**IGF2BP1, Insulin-like growth factor 2 mRNA-binding protein 1 in Gallus gallus**

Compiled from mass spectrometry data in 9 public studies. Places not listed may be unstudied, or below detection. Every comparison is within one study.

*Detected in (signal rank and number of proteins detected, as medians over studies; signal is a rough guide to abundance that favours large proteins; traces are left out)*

  midbrain [rank 110 of 5800 (1 study)]
  chondrogenic micromass culture [rank 180 of 5900 (1 study)]
  DF-1 cells (Gallus gallus with Infectious bursal disease virus) [rank 360 of 2900 (1 study)]
  DF-1 cells [rank 370 of 2800 (1 study)]
  skeletal muscle [rank 540 of 1000 (1 study)]
  brain [rank 1500 of 6300 (1 study)]
  egg tooth [rank 840 of 1400 (1 study)]
  upper beak epithelium [rank 1000 of 1500 (1 study)]
  embryonic fibroblasts [rank 1400 of 2300 (1 study)]
  liver [rank 1600 of 3300 (2 studies, 590 to 2700)]
  bursa of Fabricius (Gallus gallus with Reticuloendotheliosis virus) [rank 3300 of 5600 (1 study)]

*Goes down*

  day 15 vs day 1 of chondrogenic culture — chondrogenic micromass cultures from chicken embryonic limb bud chondroprogenitor cells — 4.3× (n=3)
  day 6 vs day 1 of chondrogenic culture — chondrogenic micromass cultures from chicken embryonic limb bud chondroprogenitor cells — 5× (n=3)